Immunoglobulin heavy variable 3-30-5 (IGHV3-30-5) in Homo sapiens

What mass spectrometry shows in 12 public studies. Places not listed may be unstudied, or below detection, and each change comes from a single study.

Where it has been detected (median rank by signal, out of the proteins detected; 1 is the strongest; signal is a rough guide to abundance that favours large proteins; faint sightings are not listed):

- tumor interstitial fluid; #270 of 2200 (1 study)
- cord blood plasma; #100 of 150 (1 study)
- ovarian carcinoma; #1100 of 4400 (1 study)
- coronary artery; #560 of 880 (1 study)
- lymph node perfusate; #800 of 1500 (1 study)
- esophagus; #2400 of 6000 (1 study)
- Burkitt lymphoma tumor; #2200 of 4900 (1 study)
- colon; #2700 of 4800 (1 study)
- right atrium; #3000 of 5200 (1 study)
- kidney cortex; #3800 of 6200 (1 study)
- tumor; #4200 of 6200 (1 study)

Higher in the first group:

- urine of human adults | Crohn's disease vs healthy controls | 3.5x (n=50)